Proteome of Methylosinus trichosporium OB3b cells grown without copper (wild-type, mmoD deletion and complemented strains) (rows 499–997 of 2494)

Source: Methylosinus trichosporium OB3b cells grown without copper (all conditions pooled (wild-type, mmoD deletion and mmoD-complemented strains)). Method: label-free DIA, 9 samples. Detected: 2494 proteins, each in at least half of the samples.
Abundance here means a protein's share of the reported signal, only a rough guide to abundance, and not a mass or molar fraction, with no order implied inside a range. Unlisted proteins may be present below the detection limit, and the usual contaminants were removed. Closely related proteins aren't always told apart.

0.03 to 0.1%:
gene,name
CQW49_02705,Porin
CQW49_04900,Cytochrome c domain-containing protein
CQW49_05595,SRPBCC family protein
CQW49_06160,Structural protein MipA
CQW49_06555,"Murein L,D-transpeptidase"
CQW49_06605,Ferredoxin
CQW49_06745,META domain-containing protein
CQW49_07015,Neuraminidase
CQW49_08540,Uncharacterized protein
CQW49_08870,Paraslipin
CQW49_10170,AsmA-like C-terminal domain-containing protein
CQW49_11095,Universal stress protein UspA
CQW49_11385,Uncharacterized protein
CQW49_12495,Sigma-54-dependent Fis family transcriptional regulator
CQW49_12880,Alpha-2-macroglobulin
CQW49_14345,Stringent starvation protein B
CQW49_15485,Peptidoglycan-binding protein
CQW49_15490,Acyl-CoA dehydrogenase
CQW49_17535,DUF937 domain-containing protein
CQW49_17945,DUF815 domain-containing protein
CQW49_18930,Uncharacterized protein
CQW49_19175,DUF1476 domain-containing protein
CQW49_19315,Nitrate transporter
CQW49_20595,ATP-dependent helicase
CQW49_20755,Homoserine dehydrogenase
hisA,1-(5-phosphoribosyl)-5-[(5-phosphoribosylamino)methylideneamino] imidazole-4-carboxamide isomerase
nuoI,NADH-quinone oxidoreductase subunit I
pqqE,PqqA peptide cyclase
queC,7-cyano-7-deazaguanine synthase
rfbC,"dTDP-4-dehydrorhamnose 3,5-epimerase"
rph,Ribonuclease PH
rplU,50S ribosomal protein L21
sppA,Signal peptide peptidase SppA

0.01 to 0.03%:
gene,protein
accA,Acetyl-coenzyme A carboxylase carboxyl transferase subunit alpha
accB,Biotin carboxyl carrier protein of acetyl-CoA carboxylase
accD,Acetyl-coenzyme A carboxylase carboxyl transferase subunit beta
acpP,Acyl carrier protein
addB,Double-strand break repair protein AddB
apaG,Protein ApaG
argB,Acetylglutamate kinase
argC,N-acetyl-gamma-glutamyl-phosphate reductase
argE,Acetylornithine deacetylase
argF,Ornithine carbamoyltransferase
argH,Argininosuccinate lyase
aroB,Multifunctional fusion protein
aroC,Chorismate synthase
atpC,ATP synthase epsilon chain
bamD,Outer membrane protein assembly factor BamD
carA,Carbamoyl-phosphate synthase small chain
cas5u6u,Type I-U CRISPR-associated protein Cas5/Cas6
cas7u,Type I-U CRISPR-associated protein Cas7
cmk,Cytidylate kinase
coaBC,Coenzyme A biosynthesis bifunctional protein CoaBC
cobT,Cobaltochelatase subunit CobT
cobW,Cobalamin biosynthesis protein CobW
CQW49_00105,Oxidoreductase
CQW49_00120,GGDEF domain-containing protein
CQW49_00340,DUF934 domain-containing protein
CQW49_00385,Type II secretion system F family protein
CQW49_00400,Fimbrial assembly protein
CQW49_00405,General secretion pathway protein GspM
CQW49_00420,General secretion pathway protein GspK
CQW49_00435,Heme-binding protein
CQW49_00595,UPF0262 protein CQW49_00595
CQW49_00665,Nucleoid-associated protein CQW49_00665
CQW49_00945,Response regulator
CQW49_01040,Sensor domain-containing phosphodiesterase
CQW49_01135,Delta-aminolevulinic acid dehydratase
CQW49_01140,DUF1036 domain-containing protein
CQW49_01155,Inositol-1-monophosphatase
CQW49_01230,Translocon-associated protein subunit alpha
CQW49_01365,Glutathione S-transferase
CQW49_01380,Iron-sulfur cluster assembly accessory protein
CQW49_01410,Fe-S cluster assembly protein SufB
CQW49_01420,Alpha/beta hydrolase
CQW49_01425,Porin family protein
CQW49_01460,Flagellar biosynthesis protein FliO
CQW49_01465,histidine kinase
CQW49_01535,Thiol:disulfide oxidoreductase
CQW49_01640,Sigma-54-dependent Fis family transcriptional regulator
CQW49_01765,Hopanoid biosynthesis-associated RND transporter HpnN
CQW49_01775,RND transporter
CQW49_01780,Efflux RND transporter periplasmic adaptor subunit
CQW49_01810,DUF2147 domain-containing protein
CQW49_01820,Indolepyruvate ferredoxin oxidoreductase
CQW49_01835,Long-chain-fatty-acid--CoA ligase
CQW49_01935,TonB-dependent siderophore receptor
CQW49_01945,Pyruvate dehydrogenase E1 component subunit beta
CQW49_01990,Arylesterase
CQW49_01995,ABC transporter ATP-binding protein
CQW49_02025,Glutathione S-transferase family protein
CQW49_02040,Glutathione S-transferase
CQW49_02095,Class I SAM-dependent methyltransferase
CQW49_02130,TonB-dependent receptor
CQW49_02145,Dihydroorotase
CQW49_02265,Invasion associated locus B family protein
CQW49_02270,Methyltransferase
CQW49_02275,DUF2157 domain-containing protein
CQW49_02330,Glycosyltransferase
CQW49_02335,PBP domain-containing protein
CQW49_02350,Parvulin-like PPIase
CQW49_02410,NADH:flavin oxidoreductase/NADH oxidase
CQW49_02415,Phosphoenolpyruvate synthase
CQW49_02590,TonB-dependent siderophore receptor
CQW49_02625,DUF192 domain-containing protein
CQW49_02635,Aspartate aminotransferase family protein
CQW49_02640,BA14K family protein
CQW49_02675,ATP phosphoribosyltransferase regulatory subunit
CQW49_02680,ATP phosphoribosyltransferase
CQW49_02750,Ribonuclease T
CQW49_02755,Uncharacterized protein
CQW49_02795,histidine kinase
CQW49_02900,Elongation factor 3
CQW49_02925,HupE/UreJ family protein
CQW49_02930,Copper resistance protein CopC
CQW49_03060,Acyl carrier protein
CQW49_03070,Amino acid--[acyl-carrier-protein] ligase
CQW49_03080,Beta-mannosidase
CQW49_03110,Ferredoxin
CQW49_03145,Dipeptide epimerase
CQW49_03180,Amine oxidase
CQW49_03280,Uncharacterized protein
CQW49_03305,Glycosyl transferase family 2
CQW49_03320,Porin family protein
CQW49_03410,PKHD-type hydroxylase CQW49_03410
CQW49_03415,PKHD-type hydroxylase CQW49_03415
CQW49_03425,Peptidase S10
CQW49_03510,Nickel-dependent hydrogenase large subunit
CQW49_03610,Glycosyl transferase
CQW49_03715,Outer membrane protein assembly factor BamE
CQW49_03755,Colicin V synthesis protein
CQW49_03820,S9 family peptidase
CQW49_03900,Beta_helix domain-containing protein
CQW49_03925,Competence/damage-inducible protein A
CQW49_03955,17kDa_Anti_2 domain-containing protein
CQW49_04105,Probable branched-chain-amino-acid aminotransferase
CQW49_04125,Metalloprotease
CQW49_04175,RidA family protein
CQW49_04180,DUF1849 domain-containing protein
CQW49_04210,Uncharacterized protein
CQW49_04215,DUF1311 domain-containing protein
CQW49_04255,Cold-shock protein
CQW49_04305,PepSY domain-containing protein
CQW49_04350,Glycolate oxidase iron-sulfur subunit
CQW49_04360,FAD-binding oxidoreductase
CQW49_04365,Heme-binding protein
CQW49_04375,Response regulator
CQW49_04520,"Pyruvate, phosphate dikinase"
CQW49_04585,Lipoprotein
CQW49_04590,prephenate dehydratase
CQW49_04635,DUF1134 domain-containing protein
CQW49_04645,Signal sequence receptor subunit alpha
CQW49_04680,Sugar transporter
CQW49_04730,Thioredoxin
CQW49_04755,Pentapeptide repeat-containing protein
CQW49_04840,XRE family transcriptional regulator
CQW49_04905,Exo-alpha-sialidase
CQW49_04910,Exo-alpha-sialidase
CQW49_04955,Isoprenylcysteine carboxylmethyltransferase family protein
CQW49_05140,Vitamin B12-dependent ribonucleotide reductase
CQW49_05275,Ribonuclease J
CQW49_05670,Adenylate/guanylate cyclase domain-containing protein
CQW49_05675,FecR protein domain-containing protein
CQW49_05680,Uncharacterized protein
CQW49_05725,histidine kinase
CQW49_05870,Peptidase
CQW49_05910,"L,D-transpeptidase"
CQW49_06030,Uncharacterized protein
CQW49_06065,Dipeptide ABC transporter ATP-binding protein
CQW49_06100,Solute-binding protein family 5 domain-containing protein
CQW49_06295,Methyl-accepting chemotaxis protein
CQW49_06310,Acetoin utilization protein
CQW49_06335,Glycerol-3-phosphate dehydrogenase
CQW49_06345,Amino acid regulated cytosolic protein
CQW49_06435,histidine kinase
CQW49_06505,Universal stress protein
CQW49_06535,Creatininase
CQW49_06540,Nitrate ABC transporter substrate-binding protein
CQW49_06565,Corrinoid adenosyltransferase
CQW49_06700,Glucan biosynthesis protein G
CQW49_06815,Acetolactate synthase small subunit
CQW49_06820,Acetolactate synthase
CQW49_06900,UDP-glucuronate decarboxylase
CQW49_06940,Penicillin-binding protein activator
CQW49_07035,Uncharacterized protein
CQW49_08560,Histidine phosphotransferase
CQW49_08700,NifX-associated nitrogen fixation protein
CQW49_08755,Ferredoxin
CQW49_08855,chorismate mutase
CQW49_08865,NfeD-like C-terminal domain-containing protein
CQW49_08965,Integration host factor subunit alpha
CQW49_09055,Insulinase family protein
CQW49_09065,EF-hand domain-containing protein
CQW49_09115,Glucans biosynthesis glucosyltransferase MdoH
CQW49_09120,Glucan biosynthesis protein D
CQW49_09150,Class I SAM-dependent methyltransferase
CQW49_09210,Lytic murein transglycosylase
CQW49_09215,Lipoprotein
CQW49_09320,Enoyl-[acyl-carrier-protein] reductase
CQW49_09360,UDP-N-acetylglucosamine 1-carboxyvinyltransferase
CQW49_09365,Pseudouridine synthase
CQW49_09445,Sorbosone dehydrogenase
CQW49_09550,Radical SAM protein
CQW49_09715,Pyruvate carboxyltransferase domain-containing protein
CQW49_09725,Class I SAM-dependent methyltransferase
CQW49_09755,Methyl-accepting chemotaxis protein
CQW49_09760,Methyl-accepting chemotaxis protein
CQW49_09935,Transposase
CQW49_09985,TonB-dependent receptor
CQW49_10000,Threonine synthase
CQW49_10005,Secreted protein
CQW49_10050,Invasion associated locus B family protein
CQW49_10055,Uncharacterized protein
CQW49_10060,Hydroxyacid dehydrogenase
CQW49_10090,YIP1 family protein
CQW49_10280,GHMP kinase
CQW49_10380,Gly-zipper_YMGG domain-containing protein
CQW49_10875,Carbonic anhydrase
CQW49_10880,SulP family inorganic anion transporter
CQW49_10915,Class I SAM-dependent methyltransferase
CQW49_10945,Class I poly(R)-hydroxyalkanoic acid synthase
CQW49_10955,Aminotransferase
CQW49_10980,FAD-binding oxidoreductase
CQW49_11000,TonB-dependent receptor
CQW49_11075,Gamma carbonic anhydrase family protein
CQW49_11320,Uncharacterized protein
CQW49_11350,Cation transporter
CQW49_11365,AcrB/AcrD/AcrF family protein
CQW49_11545,Beta-ACP synthase
CQW49_11605,DUF2865 domain-containing protein
CQW49_11630,Cytochrome d terminal oxidase subunit 1
CQW49_11760,Phasin
CQW49_11770,Uncharacterized protein
CQW49_11810,8-amino-7-oxononanoate synthase
CQW49_11850,Acyl-CoA dehydrogenase
CQW49_11910,DUF3126 domain-containing protein
CQW49_11965,Hsp70 family protein
CQW49_12090,Cytochrome D ubiquinol oxidase subunit I
CQW49_12350,PTS fructose transporter subunit IIA
CQW49_12360,Homocysteine methyltransferase
CQW49_12415,Acyl-[ACP]--phospholipid O-acyltransferase
CQW49_12420,NADP(H)-dependent aldo-keto reductase
CQW49_12610,Riboflavin biosynthesis protein
CQW49_12630,DUF403 domain-containing protein
CQW49_12640,3-oxoacyl-ACP reductase
CQW49_12665,TonB-dependent receptor
CQW49_12705,N-acetyltransferase
CQW49_12740,Four-helix bundle copper-binding protein
CQW49_12750,Chromosome partitioning protein ParB
CQW49_12850,TIGR01459 family HAD-type hydrolase
CQW49_12870,SH3 domain-containing protein
CQW49_12875,Alpha-2-macroglobulin
CQW49_12965,Bifunctional protein PutA
CQW49_13050,Hsp33 family molecular chaperone
CQW49_13070,NAD(P) transhydrogenase subunit beta
CQW49_13095,Lactoylglutathione lyase
CQW49_13115,WD40 repeat domain-containing protein
CQW49_13345,Sorbosone dehydrogenase
CQW49_13515,Alpha/beta hydrolase
CQW49_13520,"L,D-transpeptidase"
CQW49_13600,DNA-binding response regulator
CQW49_13920,DUF499 domain-containing protein
CQW49_13930,DUF1156 domain-containing protein
CQW49_14225,Uncharacterized protein
CQW49_14310,tRNA threonylcarbamoyladenosine biosynthesis protein TsaE
CQW49_14460,Nonribosomal peptide synthetase MxaA
CQW49_14470,MxaK protein
CQW49_14490,DNA-binding response regulator
CQW49_15125,Uncharacterized protein
CQW49_15365,Pentapeptide repeat-containing protein
CQW49_15370,Uncharacterized protein
CQW49_15395,Dihydrodipicolinate synthase family protein
CQW49_15450,Glycosyl transferase family 1
CQW49_15455,Glycosyl transferase family 1
CQW49_15460,Uncharacterized protein
CQW49_15495,Acetyl-CoA acetyltransferase
CQW49_15585,Flavoprotein
CQW49_15600,Type 1 glutamine amidotransferase domain-containing protein
CQW49_15640,purine-nucleoside phosphorylase
CQW49_15720,TonB-dependent siderophore receptor
CQW49_15770,Phosphate acetyltransferase
CQW49_15775,Nitrogenase-associated protein
CQW49_15795,DUF853 domain-containing protein
CQW49_15945,Phosphate ABC transporter ATP-binding protein PstB
CQW49_15995,VOC family protein
CQW49_16175,HupE/UreJ family protein
CQW49_16200,ABC transporter substrate-binding protein
CQW49_16280,Molybdenum-dependent transcriptional regulator
CQW49_16315,Alpha-E domain-containing protein
CQW49_16320,Transglutaminase family protein
CQW49_16330,VOC family protein
CQW49_16365,"L,D-transpeptidase"
CQW49_16440,(R)-citramalate synthase
CQW49_16515,Polyprenyl synthetase family protein
CQW49_16705,Porin family protein
CQW49_16710,Yip1 domain-containing protein
CQW49_16745,MFS transporter
CQW49_16810,DNA-binding response regulator
CQW49_16855,DUF2147 domain-containing protein
CQW49_16890,CusA/CzcA family heavy metal efflux RND transporter
CQW49_16965,Glycosyl transferase
CQW49_17070,NAD(P)-dependent oxidoreductase
CQW49_17100,(2Fe-2S)-binding protein
CQW49_17175,MexH family multidrug efflux RND transporter periplasmic adaptor subunit
CQW49_17180,Histidine kinase
CQW49_17295,Uncharacterized protein
CQW49_17365,CtpF protein
CQW49_17385,Uncharacterized protein
CQW49_17445,Large exoprotein involved in heme utilization or adhesion
CQW49_17460,Beta-ACP synthase
CQW49_17475,Short-chain dehydrogenase
CQW49_17510,Thiol:disulfide interchange protein DsbD N-terminal domain-containing protein
CQW49_17545,Glutamate--cysteine ligase
CQW49_17640,TonB-dependent receptor
CQW49_17720,Iron permease
CQW49_17865,Aminotran_5 domain-containing protein
CQW49_17935,Uncharacterized protein
CQW49_18130,Beta_helix domain-containing protein
CQW49_18135,Beta_helix domain-containing protein
CQW49_18145,Cytochrome P450
CQW49_18180,Metallo-mystery pair system four-Cys motif protein
CQW49_18185,Di-heme enzyme
CQW49_18215,Quinone oxidoreductase
CQW49_18305,von Hippel-Lindau disease tumour suppressor beta domain-containing protein
CQW49_18335,NAD(P)-dependent oxidoreductase
CQW49_18340,Aldo/keto reductase
CQW49_18350,DNA repair exonuclease
CQW49_18355,YhaN AAA domain-containing protein
CQW49_18390,Peptidase M11 gametolysin domain-containing protein
CQW49_18405,Phosphoribulokinase
CQW49_18535,Zn-dependent protease
CQW49_18565,DUF155 domain-containing protein
CQW49_18600,Pentapeptide repeat-containing protein
CQW49_18800,Heme chaperone HemW
CQW49_18875,DUF4167 domain-containing protein
CQW49_18915,protein O-GlcNAc transferase
CQW49_18945,TPR_REGION domain-containing protein
CQW49_18970,EVE domain-containing protein
CQW49_18985,Cytochrome-c peroxidase
CQW49_19030,Biopolymer transporter ExbD
CQW49_19035,Energy transducer TonB
CQW49_19055,Methionine synthase
CQW49_19120,23S rRNA (Guanosine(2251)-2'-O)-methyltransferase RlmB
CQW49_19140,TIGR02302 family protein
CQW49_19275,YVTN family beta-propeller repeat protein
CQW49_19280,Branched-chain amino acid ABC transporter substrate-binding protein
CQW49_19290,non-specific serine/threonine protein kinase
CQW49_19320,Two-component system response regulator
CQW49_19330,SulP family inorganic anion transporter
CQW49_19360,NADH-quinone oxidoreductase subunit NuoB
CQW49_19680,Flagellar hook protein FlgE
CQW49_19840,Alkyl hydroperoxide reductase subunit F
CQW49_19870,Efflux RND transporter periplasmic adaptor subunit
CQW49_19975,Pesticidal crystal protein N-terminal domain-containing protein
CQW49_20105,ABC transporter
CQW49_20125,Iron-sulfur cluster assembly scaffold protein
CQW49_20165,Molybdopterin molybdenumtransferase
CQW49_20185,Type 1 glutamine amidotransferase
CQW49_20285,Tim44 domain-containing protein
CQW49_20315,Crp/Fnr family transcriptional regulator
CQW49_20340,Alpha/beta hydrolase
CQW49_20380,NAD(P)-dependent oxidoreductase
CQW49_20445,Ubiquinone biosynthesis protein UbiH
CQW49_20450,Right handed beta helix domain-containing protein
CQW49_20455,Beta_helix domain-containing protein
CQW49_20485,Uncharacterized protein
CQW49_20490,Porin family protein
CQW49_20495,Folate-binding protein
CQW49_20500,Dihydroorotase
CQW49_20515,ABC transporter ATP-binding protein
CQW49_20520,Class I SAM-dependent methyltransferase
CQW49_20535,Flavodoxin family protein
CQW49_20545,HAD family phosphatase
CQW49_20620,Glycosyltransferase family 1 protein
CQW49_20625,Invasion associated locus B family protein
CQW49_20680,Sulfurtransferase
CQW49_20690,DUF3108 domain-containing protein
CQW49_20700,Acetoacetate decarboxylase
CQW49_20715,Carbonic anhydrase
CQW49_20765,Right handed beta helix domain-containing protein
CQW49_20880,MoxR family ATPase
CQW49_20895,GATase1_like domain-containing protein
CQW49_20900,SRPBCC domain-containing protein
CQW49_20935,Outer membrane protein assembly factor
CQW49_20940,Translocation/assembly module TamB
CQW49_20985,Lipoprotein
CQW49_21015,Phospholipase
CQW49_21095,Uncharacterized protein
CQW49_21225,Molybdopterin adenylyltransferase
CQW49_21550,Malonyl-CoA:ACP transacylase (MAT) domain-containing protein
CQW49_21700,TonB-dependent siderophore receptor
CQW49_22175,"6-carboxy-5,6,7,8-tetrahydropterin synthase"
CQW49_22835,PepSY domain-containing protein
CQW49_23070,Uncharacterized protein
CQW49_23175,Glycosyltransferase 2-like domain-containing protein
CQW49_23915,ADP-ribose pyrophosphatase
CQW49_24020,Porin
cysD,Sulfate adenylyltransferase subunit 2
cysE,Serine acetyltransferase
cysN,Sulfate adenylyltransferase subunit 1
cysQ,"3'(2'),5'-bisphosphate nucleotidase CysQ"
cysS,Cysteine--tRNA ligase
dapE,Succinyl-diaminopimelate desuccinylase
ddl,D-alanine--D-alanine ligase
der,GTPase Der
dnaE2,Error-prone DNA polymerase
dxs,1-deoxy-D-xylulose-5-phosphate synthase
era,GTPase Era
exbB,Biopolymer transport protein ExbB
fabA,3-hydroxydecanoyl-[acyl-carrier-protein] dehydratase
fabH,Beta-ketoacyl-[acyl-carrier-protein] synthase III
ffh,Signal recognition particle protein
folP,Dihydropteroate synthase
ftsH,ATP-dependent zinc metalloprotease FtsH
gabD,NAD-dependent succinate-semialdehyde dehydrogenase
gloB,Hydroxyacylglutathione hydrolase
glyQ,Glycine--tRNA ligase alpha subunit
gmk,Guanylate kinase
gor,Glutathione reductase
gpmA,"2,3-bisphosphoglycerate-dependent phosphoglycerate mutase"
gspG,Type II secretion system core protein G
guaA,GMP synthase [glutamine-hydrolyzing]
hemC,Porphobilinogen deaminase
hemN,Coproporphyrinogen-III oxidase
hisB,Imidazoleglycerol-phosphate dehydratase
hisH,Imidazole glycerol phosphate synthase subunit HisH
holA,DNA polymerase III subunit delta
hpnC,Squalene synthase HpnC
hpnD,Squalene synthase HpnD
hrcA,Heat-inducible transcription repressor HrcA
hslV,ATP-dependent protease subunit HslV
infA,Translation initiation factor IF-1
ispDF,Bifunctional enzyme IspD/IspF
ispE,4-diphosphocytidyl-2-C-methyl-D-erythritol kinase
ispH,4-hydroxy-3-methylbut-2-enyl diphosphate reductase
lepA,Elongation factor 4
leuA,2-isopropylmalate synthase
lexA,LexA repressor
ligA,DNA ligase
lnt,Apolipoprotein N-acyltransferase
lpdA,Dihydrolipoyl dehydrogenase
lptD,LPS-assembly protein LptD
map,Methionine aminopeptidase
metF,Methylenetetrahydrofolate reductase
msrA,Peptide methionine sulfoxide reductase MsrA
msrB,peptide-methionine (R)-S-oxide reductase
mtnA,Methylthioribose-1-phosphate isomerase
murC,UDP-N-acetylmuramate--L-alanine ligase
murG,UDP-N-acetylglucosamine--N-acetylmuramyl-(pentapeptide) pyrophosphoryl-undecaprenol N-acetylglucosamine transferase
nifD,Nitrogenase protein alpha chain
nifK,Nitrogenase molybdenum-iron protein beta chain
nifU,Nitrogen fixation protein NifU
nusB,Transcription antitermination protein NusB
nusG,Transcription termination/antitermination protein NusG
pal,Peptidoglycan-associated protein
panC,Pantothenate synthetase
parC,DNA topoisomerase 4 subunit A
pdxJ,Pyridoxine 5'-phosphate synthase
pgi,Glucose-6-phosphate isomerase
phaR,Polyhydroxyalkanoate synthesis repressor PhaR
pheS,Phenylalanine--tRNA ligase alpha subunit
phoU,Phosphate-specific transport system accessory protein PhoU
plsX,Phosphate acyltransferase
ppk,Polyphosphate kinase
ppx,exopolyphosphatase
prfC,Peptide chain release factor 3
priA,Primosomal protein N'
proA,Gamma-glutamyl phosphate reductase
proC,Pyrroline-5-carboxylate reductase
ptsP,phosphoenolpyruvate--protein phosphotransferase
purD,Phosphoribosylamine--glycine ligase
purF,Amidophosphoribosyltransferase
purK,N5-carboxyaminoimidazole ribonucleotide synthase
purL,Phosphoribosylformylglycinamidine synthase subunit PurL
purS,Phosphoribosylformylglycinamidine synthase subunit PurS
pyrG,CTP synthase
pyrH,Uridylate kinase
rfbB,"dTDP-glucose 4,6-dehydratase"
ribB,"3,4-dihydroxy-2-butanone 4-phosphate synthase"
ribH,"6,7-dimethyl-8-ribityllumazine synthase"
rnr,Ribonuclease R
rpmG,50S ribosomal protein L33
rseP,Zinc metalloprotease
secF,Protein-export membrane protein SecF
secG,Protein-export membrane protein SecG
shc,Squalene--hopene cyclase
smc,Chromosome partition protein Smc
sufD,Fe-S cluster assembly protein SufD
thiC,Phosphomethylpyrimidine synthase
tolQ,Tol-Pal system protein TolQ
tpiA,Triosephosphate isomerase
trpA,Tryptophan synthase alpha chain
trpE,Anthranilate synthase component 1
tsaB,tRNA (Adenosine(37)-N6)-threonylcarbamoyltransferase complex dimerization subunit type 1 TsaB
tsaD,tRNA N6-adenosine threonylcarbamoyltransferase
tyrS,Tyrosine--tRNA ligase
ubiE,Ubiquinone/menaquinone biosynthesis C-methyltransferase UbiE
ubiG,Ubiquinone biosynthesis O-methyltransferase
ygbF,Cell division coordinator CpoB